# PP_0375 (Prolyl oligopeptidase family protein), Pseudomonas putida

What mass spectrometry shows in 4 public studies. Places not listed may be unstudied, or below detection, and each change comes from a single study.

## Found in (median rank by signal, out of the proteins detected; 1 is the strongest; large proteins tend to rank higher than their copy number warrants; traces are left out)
- cultured cells	#1100 of 2000 (3 studies, 740 to 2600)

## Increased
- 1 g/L isoprenol vs no isoprenol, in Pseudomonas putida KT2440 carrying an empty vector: quantified only in 1 g/L isoprenol (n=4)

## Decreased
- isoprenol vs no isoprenol, in Pseudomonas putida KT2440 strain HGL0496 cultured in M9 glucose medium: 11-fold (n=3)
- isoprenol vs no isoprenol, in Pseudomonas putida KT2440 strain HGL0500 cultured in M9 glucose medium: 21-fold (n=3)
- isoprenol vs no isoprenol, in Pseudomonas putida KT2440 strain HGL0638 cultured in M9 glucose medium: 4.8-fold (n=3)
- isoprenol vs no isoprenol, in Pseudomonas putida KT2440 strain HGL0640 cultured in M9 glucose medium: 1.8-fold (n=3)
- CRISPRi of PP_0812, PP_1769 vs control strain, in Pseudomonas putida KT2440 isoprenol-producing CRISPRi strains: 7.4-fold (n=3)
- CRISPRi of PP_0813, PP_0814, PP_1769 vs control strain, in Pseudomonas putida KT2440 isoprenol-producing CRISPRi strains: 14-fold (n=3)
- CRISPRi of PP_0813, PP_0814 vs control strain, in Pseudomonas putida KT2440 isoprenol-producing CRISPRi strains: 7.4-fold (n=3)
- CRISPRi PP_0368+PP_0437 vs control strain, in Pseudomonas putida KT2440 CRISPRi strains engineered for isoprenol production: 13-fold (n=3)
- CRISPRi PP_0368+PP_0528+PP_0812 vs control strain, in Pseudomonas putida KT2440 CRISPRi strains engineered for isoprenol production: 3.6-fold (n=3)
- CRISPRi PP_0368+PP_0751+PP_0812+PP_0815 vs control strain, in Pseudomonas putida KT2440 CRISPRi strains engineered for isoprenol production: 8.4-fold (n=3)
- CRISPRi PP_0368+PP_0751+PP_0812 vs control strain, in Pseudomonas putida KT2440 CRISPRi strains engineered for isoprenol production: 3.8-fold (n=3); this study has 17 more such comparisons